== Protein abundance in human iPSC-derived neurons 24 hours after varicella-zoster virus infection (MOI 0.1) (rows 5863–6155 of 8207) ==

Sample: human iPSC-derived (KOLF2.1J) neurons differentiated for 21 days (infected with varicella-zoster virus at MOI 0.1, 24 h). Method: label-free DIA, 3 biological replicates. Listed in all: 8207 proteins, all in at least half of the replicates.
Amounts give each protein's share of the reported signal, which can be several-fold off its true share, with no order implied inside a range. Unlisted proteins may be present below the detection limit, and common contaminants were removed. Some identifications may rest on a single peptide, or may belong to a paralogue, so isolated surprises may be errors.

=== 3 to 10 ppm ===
* ABHD14B (Putative protein-lysine deacylase ABHD14B)
* ABT1 (Activator of basal transcription 1)
* ACAD10 (Acyl-CoA dehydrogenase family member 10)
* ACVR2B (Activin receptor type-2B)
* ADCK1 (AarF domain-containing protein kinase 1)
* ADCY7 (Adenylate cyclase type 7)
* AFG2B (ATPase family gene 2 protein homolog B)
* AFTPH (Aftiphilin)
* ALG10B/ALG10 (Dol-P-Glc:Glc(2)Man(9)GlcNAc(2)-PP-Dol alpha-1,2-glucosyltransferase)
* ALG12 (Dol-P-Man:Man(7)GlcNAc(2)-PP-Dol alpha-1,6-mannosyltransferase)
* ALKBH6 (Probable RNA/DNA demethylase ALKBH6)
* AMACR (Alpha-methylacyl-CoA racemase)
* ANKS1B (Ankyrin repeat and sterile alpha motif domain-containing protein 1B)
* ANOS1 (Anosmin-1)
* ARHGEF40 (Rho guanine nucleotide exchange factor 40)
* ARMCX6 (Protein ARMCX6)
* ARSK (Arylsulfatase K)
* ASB6 (Ankyrin repeat and SOCS box protein 6)
* ASIC4 (Acid-sensing ion channel 4)
* ASPHD1 (Aspartate beta-hydroxylase domain-containing protein 1)
* ATG12 (Ubiquitin-like protein ATG12)
* ATL3 (Atlastin-3)
* ATP6V0A2 (V-type proton ATPase 116 kDa subunit a 2)
* B2M (Beta-2-microglobulin)
* B4GALT7 (Beta-1,4-galactosyltransferase 7)
* BACH1 (Transcription regulator protein BACH1)
* BBS1 (BBSome complex member BBS1)
* BBS2 (BBSome complex member BBS2)
* BBS7 (BBSome complex member BBS7)
* BCKDK (Branched-chain alpha-ketoacid dehydrogenase kinase)
* BUD13 (BUD13 homolog)
* C9orf78 (Splicing factor C9orf78)
* CA2 (Carbonic anhydrase 2)
* CACNG8 (Voltage-dependent calcium channel gamma-8 subunit)
* CCDC136 (Coiled-coil domain-containing protein 136)
* CCDC88C (Protein Daple)
* CCSER1 (Serine-rich coiled-coil domain-containing protein 1)
* CD46 (Membrane cofactor protein)
* CDH11 (Cadherin-11)
* CDH6 (Cadherin-6)
* CDIP1 (Cell death-inducing p53-target protein 1)
* CELSR2 (Cadherin EGF LAG seven-pass G-type receptor 2)
* CES2 (Cocaine esterase)
* CFAP36 (Cilia- and flagella-associated protein 36)
* CHCHD2P9/CHCHD2 (Putative coiled-coil-helix-coiled-coil-helix domain-containing protein CHCHD2P9, mitochondrial)
* CHGB (Secretogranin-1)
* CHN2 (Beta-chimaerin)
* CLN8 (Protein CLN8)
* CNNM3 (Metal transporter CNNM3)
* COL26A1 (Collagen alpha-1(XXVI) chain)
* CPNE2 (Copine-2)
* CST3 (Cystatin-C)
* CUL9 (Cullin-9)
* CUTC (Copper homeostasis protein cutC homolog)
* CXXC1 (CXXC-type zinc finger protein 1)
* DAGLA (Diacylglycerol lipase-alpha)
* DDR1 (Epithelial discoidin domain-containing receptor 1)
* DGCR2 (Integral membrane protein DGCR2/IDD)
* DHX32 (Putative pre-mRNA-splicing factor ATP-dependent RNA helicase DHX32)
* DHX35 (Probable ATP-dependent RNA helicase DHX35)
* DHX37 (Probable ATP-dependent RNA helicase DHX37)
* DHX40 (Probable ATP-dependent RNA helicase DHX40)
* DNAAF9 (Dynein axonemal assembly factor 9)
* DOCK6 (Dedicator of cytokinesis protein 6)
* DOHH (Deoxyhypusine hydroxylase)
* DSP (Desmoplakin)
* DTNB (Dystrobrevin beta)
* DUSP2/DUSP4 (Dual specificity protein phosphatase 2)
* EIF4EBP1 (Eukaryotic translation initiation factor 4E-binding protein 1)
* EMC10 (ER membrane protein complex subunit 10)
* EMC9 (ER membrane protein complex subunit 9)
* EMSY (BRCA2-interacting transcriptional repressor EMSY)
* EPDR1 (Mammalian ependymin-related protein 1)
* EPHX2 (Bifunctional epoxide hydrolase 2)
* EPS15 (Epidermal growth factor receptor substrate 15)
* FADD (FAS-associated death domain protein)
* FAM120C (Constitutive coactivator of PPAR-gamma-like protein 2)
* FAM221A (Protein FAM221A)
* FAM234B (Protein FAM234B)
* FAM241B (Protein FAM241B)
* FAM76B (Protein FAM76B)
* FEM1B (Protein fem-1 homolog B)
* FKRP (Ribitol 5-phosphate transferase FKRP)
* FRMD4B (FERM domain-containing protein 4B)
* FXN (Frataxin, mitochondrial)
* GABPA (GA-binding protein alpha chain)
* GEMIN7 (Gem-associated protein 7)
* GGACT (Gamma-glutamylaminecyclotransferase)
* GHDC (GH3 domain-containing protein)
* GK2 (Glycerol kinase 2)
* GOLGA1 (Golgin subfamily A member 1)
* GORASP1 (Golgi reassembly-stacking protein 1)
* GRM7 (Metabotropic glutamate receptor 7)
* GTPBP2 (GTP-binding protein 2)
* HAT1 (Histone acetyltransferase type B catalytic subunit)
* HELZ (Probable helicase with zinc finger domain)
* HGSNAT (Heparan-alpha-glucosaminide N-acetyltransferase)
* HLTF (Helicase-like transcription factor)
* HMGCLL1 (3-hydroxy-3-methylglutaryl-CoA lyase, cytoplasmic)
* HSD17B11 (Estradiol 17-beta-dehydrogenase 11)
* HTD2 (Hydroxyacyl-thioester dehydratase type 2, mitochondrial)
* IDUA (Alpha-L-iduronidase)
* IFT70A/IFT70B (Intraflagellar transport protein 70A)
* IL6ST (Interleukin-6 receptor subunit beta)
* ING1 (Inhibitor of growth protein 1)
* INPP5J (Phosphatidylinositol 4,5-bisphosphate 5-phosphatase A)
* INTS10 (Integrator complex subunit 10)
* INTS4 (Integrator complex subunit 4)
* IQGAP1 (Ras GTPase-activating-like protein IQGAP1)
* IQGAP2 (Ras GTPase-activating-like protein IQGAP2)
* IRF3 (Interferon regulatory factor 3)
* ITGAV (Integrin alpha-V)
* ITPKC (Inositol-trisphosphate 3-kinase C)
* ITSN2 (Intersectin-2)
* JMY (Junction-mediating and -regulatory protein)
* KBTBD4 (Kelch repeat and BTB domain-containing protein 4)
* KCNC1 (Voltage-gated potassium channel KCNC1)
* KCTD5 (BTB/POZ domain-containing protein KCTD5)
* KDM2B (Lysine-specific demethylase 2B)
* KLHL8 (Kelch-like protein 8)
* KNDC1 (Kinase non-catalytic C-lobe domain-containing protein 1)
* LAMA4 (Laminin subunit alpha-4)
* LCMT2 (tRNA wybutosine-synthesizing protein 4)
* LCORL (Ligand-dependent nuclear receptor corepressor-like protein)
* LEPROTL1 (Leptin receptor overlapping transcript-like 1)
* LIMCH1 (LIM and calponin homology domains-containing protein 1)
* LIPT2 (Octanoyl-[acyl-carrier-protein]:protein N-octanoyltransferase LIPT2, mitochondrial)
* LMBR1 (Limb region 1 protein homolog)
* LMO3 (LIM domain only protein 3)
* LPIN1 (Phosphatidate phosphatase LPIN1)
* LRCH3 (DISP complex protein LRCH3)
* LRFN4 (Leucine-rich repeat and fibronectin type-III domain-containing protein 4)
* LUZP1 (Leucine zipper protein 1)
* LYAR (Cell growth-regulating nucleolar protein)
* LZTR1 (Leucine-zipper-like transcriptional regulator 1)
* MALSU1 (Mitochondrial assembly of ribosomal large subunit protein 1)
* MAN2A1 (Alpha-mannosidase 2)
* MAN2A2 (Alpha-mannosidase 2x)
* MAPK4 (Mitogen-activated protein kinase 4)
* MCEE (Methylmalonyl-CoA epimerase, mitochondrial)
* MED19 (Mediator of RNA polymerase II transcription subunit 19)
* MED20 (Mediator of RNA polymerase II transcription subunit 20)
* MFSD3 (Major facilitator superfamily domain-containing protein 3)
* MIB2 (E3 ubiquitin-protein ligase MIB2)
* MKS1 (Tectonic-like complex member MKS1)
* MLLT1 (Protein ENL)
* MMGT1 (ER membrane protein complex subunit 5)
* MMP2 (72 kDa type IV collagenase)
* MMP3 (Stromelysin-1)
* MPND (MPN domain-containing protein)
* MTA3 (Metastasis-associated protein MTA3)
* MTO1 (5-taurinomethyluridine-[tRNA] synthase subunit MTO1, mitochondrial)
* MYL3/MYL1 (Myosin light chain 3)
* MZT2A/MZT2B (Mitotic-spindle organizing protein 2A)
* NADK (NAD kinase)
* NDC1 (Nucleoporin NDC1)
* NDUFB1 (NADH dehydrogenase [ubiquinone] 1 beta subcomplex subunit 1)
* NEK3 (Serine/threonine-protein kinase Nek3)
* NEU1 (Sialidase-1)
* NICN1 (Nicolin-1)
* NKTR (NK-tumor recognition protein)
* NMRAL1 (NmrA-like family domain-containing protein 1)
* NOB1 (RNA-binding protein NOB1)
* NOP14 (Nucleolar protein 14)
* NOPCHAP1 (NOP protein chaperone 1)
* NRN1 (Neuritin)
* NRP2 (Neuropilin-2)
* NSMCE4A (Non-structural maintenance of chromosomes element 4 homolog A)
* NTAQ1 (Protein N-terminal glutamine amidohydrolase)
* PAK1IP1 (p21-activated protein kinase-interacting protein 1)
* PAQR3 (Progestin and adipoQ receptor family member 3)
* PARN (Poly(A)-specific ribonuclease PARN)
* PARP2 (Poly [ADP-ribose] polymerase 2)
* PCDHB16 (Protocadherin beta-16)
* PEMT (Phosphatidylethanolamine N-methyltransferase)
* PEX13 (Peroxisomal membrane protein PEX13)
* PHAX (Phosphorylated adapter RNA export protein)
* PHF3 (PHD finger protein 3)
* PIAS3/PIAS2 (E3 SUMO-protein ligase PIAS3)
* PIGO (GPI ethanolamine phosphate transferase 3, catalytic subunit)
* PIR (Pirin)
* PLAT (Tissue-type plasminogen activator)
* PLEKHA3 (Pleckstrin homology domain-containing family A member 3)
* PLIN3 (Perilipin-3)
* POLD1 (DNA polymerase delta catalytic subunit)
* POLR3B (DNA-directed RNA polymerase III subunit RPC2)
* POLR3D (DNA-directed RNA polymerase III subunit RPC4)
* POLR3E (DNA-directed RNA polymerase III subunit RPC5)
* POM121B/POM121C/POM121 (Putative nuclear envelope pore membrane protein POM 121B)
* POU6F2 (POU domain, class 6, transcription factor 2)
* PPIL2 (RING-type E3 ubiquitin-protein ligase PPIL2)
* PPP1R11 (E3 ubiquitin-protein ligase PPP1R11)
* PPP1R12C (Protein phosphatase 1 regulatory subunit 12C)
* PPP2R1B (Serine/threonine-protein phosphatase 2A 65 kDa regulatory subunit A beta isoform)
* PPP2R2B (Serine/threonine-protein phosphatase 2A 55 kDa regulatory subunit B beta isoform)
* PPP2R2C (Serine/threonine-protein phosphatase 2A 55 kDa regulatory subunit B gamma isoform)
* PRKN (E3 ubiquitin-protein ligase parkin)
* PRMT7 (Protein arginine N-methyltransferase 7)
* PTGIS (Prostacyclin synthase)
* RAB11FIP5 (Rab11 family-interacting protein 5)
* RAB28 (Ras-related protein Rab-28)
* RAB31 (Ras-related protein Rab-31)
* RAB36 (Ras-related protein Rab-36)
* RAD54L2 (Helicase ARIP4)
* RADIL (Ras-associating and dilute domain-containing protein)
* RADX (RPA-related protein RADX)
* RB1 (Retinoblastoma-associated protein)
* RBM20 (RNA-binding protein 20)
* RIC1 (Guanine nucleotide exchange factor subunit RIC1)
* RILPL1 (RILP-like protein 1)
* RIOX1 (Ribosomal oxygenase 1)
* RND3 (Rho-related GTP-binding protein RhoE)
* RNF113B/RNF113A (RING finger protein 113B)
* RNF14 (E3 ubiquitin-protein ligase RNF14)
* ROCK1 (Rho-associated protein kinase 1)
* RPS6KA2 (Ribosomal protein S6 kinase alpha-2)
* RPS6KA5/RPS6KA4 (Ribosomal protein S6 kinase alpha-5)
* RTF2 (Replication termination factor 2)
* RXRB (Retinoic acid receptor RXR-beta)
* SCN7A (Sodium channel protein type 7 subunit alpha)
* SCUBE1 (Signal peptide, CUB and EGF-like domain-containing protein 1)
* SCYL3 (Protein-associating with the carboxyl-terminal domain of ezrin)
* SETD1A (Histone-lysine N-methyltransferase SETD1A)
* SETD7 (Histone-lysine N-methyltransferase SETD7)
* SH3BP5L (SH3 domain-binding protein 5-like)
* SHISA6 (Protein shisa-6)
* SIRT6 (NAD-dependent protein deacylase sirtuin-6)
* SLC16A7 (Monocarboxylate transporter 2)
* SLC25A19 (Mitochondrial thiamine pyrophosphate carrier)
* SLC25A32 (Solute carrier family 25 member 32)
* SLC44A5 (Choline transporter-like protein 5)
* SLC9B2 (Sodium/hydrogen exchanger 9B2)
* SMC6 (Structural maintenance of chromosomes protein 6)
* SNIP1 (Smad nuclear-interacting protein 1)
* SOAT1 (Sterol O-acyltransferase 1)
* SOWAHC (Ankyrin repeat domain-containing protein SOWAHC)
* SPATA20 (Spermatogenesis-associated protein 20)
* SRBD1 (S1 RNA-binding domain-containing protein 1)
* ST8SIA1 (Alpha-N-acetylneuraminide alpha-2,8-sialyltransferase)
* STOM (Stomatin)
* STRADA (STE20-related kinase adapter protein alpha)
* STX2 (Syntaxin-2)
* SVIL (Supervillin)
* SYF2 (Pre-mRNA-splicing factor SYF2)
* TAB2 (TGF-beta-activated kinase 1 and MAP3K7-binding protein 2)
* TAF9/TAF9B (Transcription initiation factor TFIID subunit 9)
* TAX1BP1 (Tax1-binding protein 1)
* TBC1D16 (TBC1 domain family member 16)
* TEFM (Transcription elongation factor, mitochondrial)
* TGOLN2 (Trans-Golgi network integral membrane protein 2)
* THADA (tRNA (32-2'-O)-methyltransferase regulator THADA)
* THG1L (Probable tRNA(His) guanylyltransferase)
* TIMM9 (Mitochondrial import inner membrane translocase subunit Tim9)
* TJP2 (Tight junction protein 2)
* TLK1/TLK2 (Serine/threonine-protein kinase tousled-like 1)
* TMCC2 (Transmembrane and coiled-coil domains protein 2)
* TMEM186 (Transmembrane protein 186)
* TMEM209 (Transmembrane protein 209)
* TMEM223 (Transmembrane protein 223)
* TNRC6B (Trinucleotide repeat-containing gene 6B protein)
* TOMM5 (Mitochondrial import receptor subunit TOM5 homolog)
* TPBG (Trophoblast glycoprotein)
* TRIM9 (E3 ubiquitin-protein ligase TRIM9)
* TRMU (Mitochondrial tRNA-specific 2-thiouridylase 1)
* TRPM3 (Transient receptor potential cation channel subfamily M member 3)
* TSEN34 (tRNA-splicing endonuclease subunit Sen34)
* TWNK (Twinkle mtDNA helicase)
* TXNDC15 (Thioredoxin domain-containing protein 15)
* TYMS (Thymidylate synthase)
* UBE2F (NEDD8-conjugating enzyme UBE2F)
* UBE2J2 (Ubiquitin-conjugating enzyme E2 J2)
* UBL7 (Ubiquitin-like protein 7)
* UNC45A (Protein unc-45 homolog A)
* UQCC5 (Ubiquinol-cytochrome c reductase complex assembly factor 5)
* URGCP (Up-regulator of cell proliferation)
* URM1 (Ubiquitin-related modifier 1)
* UXS1 (UDP-glucuronic acid decarboxylase 1)
* UXT (Protein UXT)
* VHL (von Hippel-Lindau disease tumor suppressor)
* VPS13D (Intermembrane lipid transfer protein VPS13D)
* VPS54 (Vacuolar protein sorting-associated protein 54)
* VPS72 (Vacuolar protein sorting-associated protein 72 homolog)
* WBP4 (WW domain-binding protein 4)
* WDCP (WD repeat and coiled-coil-containing protein)
* WDR35 (WD repeat-containing protein 35)
* WSB2 (WD repeat and SOCS box-containing protein 2)
* XRCC4 (DNA repair protein XRCC4)
* YAF2 (YY1-associated factor 2)
* ZC3H18 (Zinc finger CCCH domain-containing protein 18)
* ZC4H2 (Zinc finger C4H2 domain-containing protein)
* ZDHHC14 (Palmitoyltransferase ZDHHC14)
* ZFYVE16 (Zinc finger FYVE domain-containing protein 16)
* ZNF689 (Zinc finger protein 689)